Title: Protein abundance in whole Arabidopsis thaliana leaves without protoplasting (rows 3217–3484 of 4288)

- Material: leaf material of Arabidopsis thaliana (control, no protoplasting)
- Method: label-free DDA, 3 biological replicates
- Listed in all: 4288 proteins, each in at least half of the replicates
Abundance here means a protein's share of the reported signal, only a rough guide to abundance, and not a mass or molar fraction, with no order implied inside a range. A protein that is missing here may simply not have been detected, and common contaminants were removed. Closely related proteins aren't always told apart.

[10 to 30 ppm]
Gene	Description
AAO2	Indole-3-acetaldehyde oxidase
ABI2	Protein phosphatase 2C 77
ACBP3	Acyl-CoA-binding domain-containing protein 3
AGD12	ADP-ribosylation factor GTPase-activating protein AGD12
AGD8	Probable ADP-ribosylation factor GTPase-activating protein AGD8
AHA11	ATPase 11, plasma membrane-type
AHA5	ATPase 5, plasma membrane-type
AHL3	AT-hook motif nuclear-localized protein 3
ALDH3H1	Aldehyde dehydrogenase family 3 member H1
ALN	Allantoinase
AMC3	Metacaspase-3
APT3	Adenine phosphoribosyltransferase 3
ARD4	Acireductone dioxygenase 4
ARF3	ADP-ribosylation factor 3
AT1G06460.1	alpha-crystallin domain 32.1
At1g08160	Uncharacterized protein At1g08160
At1g10310	NADPH-dependent pterin aldehyde reductase
At1g14710	hydroxyproline-rich glycoprotein family protein
At1g22280	Probable protein phosphatase 2C 9
At1g22800	Putative methyltransferase At1g22800, mitochondrial
At1g23440	Peptidase C15, pyroglutamyl peptidase I-like
At1g28510	Optic atrophy 3 protein (OPA3)
At1g29040	unknown protein
At1g30470	SIT4 phosphatase-associated family protein
At1g33040	Nascent polypeptide-associated complex subunit alpha-like protein 5
At1g35340	ATP-dependent protease La (LON) domain protein
At1g64710	Alcohol dehydrogenase-like 4
AT1G70200.1	RNA-binding (RRM/RBD/RNP motifs) family protein
At1g72880	Survival protein SurE-like phosphatase/nucleotidase
At1g72940	Toll-Interleukin-Resistance (TIR) domain-containing protein
At1g73390	Endosomal targeting BRO1-like domain-containing protein
At1g77840	Probable eukaryotic translation initiation factor 5-2
At2g01600	Putative clathrin assembly protein At2g01600
At2g01630	Glucan endo-1,3-beta-glucosidase 3
At2g03640	Nuclear transport factor 2 (NTF2) family protein with RNA binding (RRM-RBD-RNP motifs) domain
At2g03820	nonsense-mediated mRNA decay NMD3 family protein
At2g07725	Ribosomal L5P family protein
At2g14835	RING/U-box superfamily protein
AT2G17930.1	Phosphatidylinositol 3- and 4-kinase family protein with FAT domain
At2g18990	Thioredoxin domain-containing protein 9 homolog
At2g20050/At2g20040	Protein phosphatase 2C and cyclic nucleotide-binding/kinase domain-containing protein
At2g21960	unknown protein
At2g25280	Protein MEMO1
At2g26780	ARM repeat superfamily protein
At2g32850	Protein kinase superfamily protein
At2g37050	Leucine-rich repeat protein kinase family protein
At2g38610	KH domain-containing protein At2g38610
At2g44260	Plant protein of unknown function (DUF946)
At2g44525	Protein of unknown function (DUF498/DUF598)
At3g05070	At3g05070
At3g05230	Signal peptidase complex subunit 3A
At3g09350	Fes1A
AT3G11450.1	DnaJ domain
At3g15450	Aluminium induced protein with YGL and LRDR motifs
At3g15800	Glycosyl hydrolase superfamily protein
At3g17900	unknown protein
At3g22220	hAT transposon superfamily
At3g28720	unknown protein
At3g50520	Phosphoglycerate mutase-like protein 4
At3g51130	PHAF1 protein At3g51130
At3g52570	alpha/beta-Hydrolases superfamily protein
AT3G52660.2	RNA-binding (RRM/RBD/RNP motifs) family protein
At3g55646	unknown protein
At3g58180	Deoxyhypusine hydroxylase
At3g59020	Importin beta-like SAD2 homolog
At4g00090	Transducin/WD40 repeat-like superfamily protein
At4g09750	NAD(P)-binding Rossmann-fold superfamily protein
At4g12600	Ribosomal protein L7Ae/L30e/S12e/Gadd45 family protein
At4g13180	NAD(P)-binding Rossmann-fold superfamily protein
At4g22285	Ubiquitin C-terminal hydrolases superfamily protein
At4g22320	unknown protein
At4g22485	Bifunctional inhibitor/lipid-transfer protein/seed storage 2S albumin superfamily protein
At4g28706	pfkB-like carbohydrate kinase family protein
At4g30310	FGGY family of carbohydrate kinase
At4g32130	ER membrane protein complex subunit 7 homolog
At4g34920	PLC-like phosphodiesterases superfamily protein
At5g01210	HXXXD-type acyl-transferase family protein
At5g06360	Ribosomal protein S8e family protein
At5g13260	unknown protein
At5g15980	Small ribosomal subunit protein mS81 (rPPR8)
At5g16450	Putative 4-hydroxy-4-methyl-2-oxoglutarate aldolase 2
At5g22480	ZPR1 zinc-finger domain protein
At5g22860	Serine carboxypeptidase S28 family protein
AT5G25780.1	eukaryotic translation initiation factor 3B-2
At5g27450	Mevalonate kinase
At5g35180	Protein of unknown function (DUF1336)
At5g38940	Germin-like protein subfamily 1 member 11
AT5G42090.1	Lung seven transmembrane receptor family protein
At5g44320	Eukaryotic translation initiation factor 3 subunit 7 (eIF-3)
At5g57370	unknown protein
At5g58800	Probable NAD(P)H dehydrogenase (quinone) FQR1-like 3
At5g60460	Preprotein translocase Sec, Sec61-beta subunit protein
At5g64430	Octicosapeptide/Phox/Bem1p family protein
BIM2	Transcription factor BIM2
BPG2	GTP-binding protein BRASSINAZOLE INSENSITIVE PALE GREEN 2, chloroplastic
CBSCBS2	SNF1-related protein kinase regulatory subunit gamma-1-like
CDI	Protein CDI
CLH1	Chlorophyllase-1
CLSC5	Probable methyltransferase At1g29790
CPK21	Calcium-dependent protein kinase 21
CPK5	Calcium-dependent protein kinase 5
CYB	Transmembrane emp24 domain-containing protein p24delta4
CYP84A1	Cytochrome P450 84A1
CYS1	Cysteine proteinase inhibitor 1
DEGP9	Protease Do-like 9
ECHIA	Probable enoyl-CoA hydratase 1, peroxisomal
ECR1	NEDD8-activating enzyme E1 catalytic subunit
EIF4B1	Eukaryotic translation initiation factor 4B1
EIF4B3	Eukaryotic translation initiation factor 4B3
EMB1796	Pentatricopeptide repeat-containing protein At3g49240, mitochondrial
EMB2247	Valine--tRNA ligase, chloroplastic/mitochondrial 2
FOX5	Berberine bridge enzyme-like 7
FTSHI2	Probable inactive ATP-dependent zinc metalloprotease FTSHI 2, chloroplastic
GATA	Glutamyl-tRNA(Gln) amidotransferase subunit A, chloroplastic/mitochondrial
GLB1	Nitrogen regulatory protein P-II homolog
GPAT8	Probable glycerol-3-phosphate acyltransferase 8
GTL1	Trihelix transcription factor GTL1
HERK1	Receptor-like protein kinase HERK 1
HLB1	Protein HLB1
HOS15	WD40 repeat-containing protein HOS15
IF3-4	Translation initiation factor IF3-4, chloroplastic
KELP	RNA polymerase II transcriptional coactivator KELP
KIN13A	Kinesin-like protein KIN-13A
LARP1A	La-related protein 1A
LHCB1.3	Chlorophyll a-b binding protein 1, chloroplastic
LPA1	Protein LOW PSII ACCUMULATION 1, chloroplastic
LRR1	Leucine-rich repeat protein 1
MINE1	Cell division topological specificity factor homolog, chloroplastic
MIRO2	Mitochondrial Rho GTPase 2
MitHPPK/DHPS	Folate synthesis bifunctional protein, mitochondrial
MKK4	Mitogen-activated protein kinase kinase 4
NBP35	Cytosolic Fe-S cluster assembly factor NBP35
ndhU	NAD(P)H-quinone oxidoreductase subunit U, chloroplastic
NFD3	Small ribosomal subunit protein uS11m
NRP2	NAP1-related protein 2
NRPB7	DNA-directed RNA polymerase II subunit 7
OSCA1	Hyperosmolality-gated Ca2+ permeable channel 1.1
OTU5	OVARIAN TUMOR DOMAIN-containing deubiquitinating enzyme 5
PAL2	Phenylalanine ammonia-lyase 2
PAP18	Purple acid phosphatase 18
PATL6	Patellin-6
PCO3	Plant cysteine oxidase 3
PERK1	Proline-rich receptor-like protein kinase PERK1
PEX5	Peroxisome biogenesis protein 5
PMEI7	Pectinesterase inhibitor 7
PP2AB1	Serine/threonine protein phosphatase 2A 55 kDa regulatory subunit B alpha isoform
PP7	Serine/threonine-protein phosphatase 7
PPH1	Protein phosphatase 2C 57
PRMT13	Probable histone-arginine methyltransferase 1.3
PTAC10	Protein PLASTID TRANSCRIPTIONALLY ACTIVE 10
PVA11	Vesicle-associated protein 1-1
RABF1	Ras-related protein RABF1
RBM25	RNA-binding motif protein 25
RBP47B'	Polyadenylate-binding protein RBP47B'
REC3	Protein REDUCED CHLOROPLAST COVERAGE 3
RPL18AD	Large ribosomal subunit protein eL20w
RPP0C	Large ribosomal subunit protein uL10x
RRA3	Arabinosyltransferase RRA3
RTNLB4	Reticulon-like protein B4
RTNLB5	Reticulon-like protein B5
SAD2	Importin beta-like SAD2
SHL	Chromatin remodeling protein SHL
SKP1B	SKP1-like protein 1B
SMU1	Suppressor of mec-8 and unc-52 protein homolog 1
SP1L3	Protein SPIRAL1-like 3
SPP3B	Probable sucrose-phosphatase 3b
SRK2A	Serine/threonine-protein kinase SRK2A
SSL5	Protein STRICTOSIDINE SYNTHASE-LIKE 5
SWEET12	Bidirectional sugar transporter SWEET12
SYD	Chromatin structure-remodeling complex protein SYD
TNO1	Trans-Golgi network-localized SYP41-interacting protein 1
TRS130	Trafficking protein particle complex II-specific subunit 130 homolog
UXS5	UDP-glucuronic acid decarboxylase 5
VPS45	Vacuolar protein sorting-associated protein 45 homolog
WRKY1	WRKY transcription factor 1

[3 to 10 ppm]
Gene	Name
4CLL9	4-coumarate--CoA ligase-like 9
ABCC1	ABC transporter C family member 1
AN	C-terminal binding protein AN
At1g10155	phloem protein 2-A10
At1g18660	zinc finger (C3HC4-type RING finger) family protein
At1g30300	Metallo-hydrolase/oxidoreductase superfamily protein
At1g33490	unknown protein
At1g51560	Pyridoxamine 5'-phosphate oxidase family protein
At1g66130	NAD(P)-binding Rossmann-fold superfamily protein
At1g67360	REF/SRPP-like protein At1g67360
At1g75170	Sec14p-like phosphatidylinositol transfer family protein
At1g78010	tRNA modification GTPase, putative
At1g78915	Tetratricopeptide repeat (TPR)-like superfamily protein
At1g79720	Eukaryotic aspartyl protease family protein
At1g79770	Protein of unknown function (DUF1677)
AT2G34510.1	Protein of unknown function, DUF642
At2g41900	Zinc finger CCCH domain-containing protein 30
AT3G05090.1	Transducin/WD40 repeat-like superfamily protein
At3g05625	Tetratricopeptide repeat (TPR)-like superfamily protein
At3g07170	Sterile alpha motif (SAM) domain-containing protein
At3g07680	Transmembrane emp24 domain-containing protein p24beta2
At3g44620	protein tyrosine phosphatases
At3g54440	glycoside hydrolase family 2 protein
At3g55020	Ypt/Rab-GAP domain of gyp1p superfamily protein
At3g59480	Probable fructokinase-4
At3g60810	unknown protein
At3g61210	S-adenosyl-L-methionine-dependent methyltransferases superfamily protein
AT4G17140.3	pleckstrin homology (PH) domain-containing protein
At4g27640	ARM repeat superfamily protein
AT4G38810.2	Calcium-binding EF-hand family protein
At5g01010	EXPRESSED IN: 23 plant structures
AT5G51260.1	HAD superfamily, subfamily IIIB acid phosphatase
AT5G54100.1	SPFH/Band 7/PHB domain-containing membrane-associated protein family
At5g67130	PI-PLC X domain-containing protein At5g67130
BT1	Adenine nucleotide transporter BT1, chloroplastic/mitochondrial
BUB3.1	Mitotic checkpoint protein BUB3.1
CDKA-1	Cyclin-dependent kinase A-1
CESA3	Cellulose synthase A catalytic subunit 3 [UDP-forming]
CGR3	Probable pectin methylesterase CGR3
CML27	Probable calcium-binding protein CML27
COG1	Conserved oligomeric Golgi complex subunit 1
CRR6	Protein CHLORORESPIRATORY REDUCTION 6, chloroplastic
DGK5	Diacylglycerol kinase 5
DIN4	2-oxoisovalerate dehydrogenase subunit beta 2, mitochondrial
DRP1B	Phragmoplastin DRP1B
EMB2768	Tyrosine--tRNA ligase, chloroplastic/mitochondrial
ENODL1	Early nodulin-like protein 1
EXO70B1	Exocyst complex component EXO70B1
FAX1	Protein FATTY ACID EXPORT 1, chloroplastic
FBN5	Fibrillin-5, chloroplastic
FLS1	Flavonol synthase/flavanone 3-hydroxylase
FTRA1	Ferredoxin-thioredoxin reductase subunit A1, chloroplastic
FTSH7	ATP-dependent zinc metalloprotease FTSH 7, chloroplastic
GAPC1	Glyceraldehyde-3-phosphate dehydrogenase GAPC1, cytosolic
GEM	GLABRA2 expression modulator
GLCNAC1PUT2	UDP-N-acetylglucosamine diphosphorylase 2
GLX2-2	Hydroxyacylglutathione hydrolase cytoplasmic
GRF12	14-3-3-like protein GF14 iota
IPK2b	Inositol polyphosphate multikinase beta
KIN11	SNF1-related protein kinase catalytic subunit alpha KIN11
KIN14B	Kinesin-like protein KIN-14B
LIP1	Small GTPase LIP1
LYM3	LysM domain-containing GPI-anchored protein 3
MBD11	Methyl-CpG-binding domain-containing protein 11
MS3	5-methyltetrahydropteroyltriglutamate--homocysteine methyltransferase 3, chloroplastic
NCA1	Protein NCA1
NHL12	NDR1/HIN1-like protein 12
NRPB4	DNA-directed RNA polymerase II subunit 4
NUP205	Nuclear pore complex protein NUP205
OEP21B	Outer envelope pore protein 21B, chloroplastic
OST3B	Probable dolichyl-diphosphooligosaccharide--protein glycosyltransferase subunit 3B
OVA7	Serine--tRNA ligase, chloroplastic/mitochondrial
P58IPK	DnaJ protein P58IPK homolog
PBG1	Proteasome subunit beta type-4
PDAT1	Phospholipid:diacylglycerol acyltransferase 1
PDIL5-4	Protein disulfide-isomerase 5-4
PME53	Probable pectinesterase 53
POSF21	Probable transcription factor PosF21
RABA4A	Ras-related protein RABA4a
RABD1	Ras-related protein RABD1
RH20	DEAD-box ATP-dependent RNA helicase 20
rps15	Small ribosomal subunit protein uS15c
RPT2	Root phototropism protein 2
SEC3A	Exocyst complex component SEC3A
SPMS	Spermine synthase
TGD3	Protein TRIGALACTOSYLDIACYLGLYCEROL 3, chloroplastic
TIC32	Short-chain dehydrogenase TIC 32, chloroplastic
TOL5	TOM1-like protein 5
TPK1	Thiamine pyrophosphokinase 1
VCL1	Protein VACUOLELESS1
VPS11	Vacuolar protein-sorting-associated protein 11 homolog
VPS28-1	Vacuolar protein sorting-associated protein 28 homolog 1
XYN1	Endo-1,4-beta-xylanase 1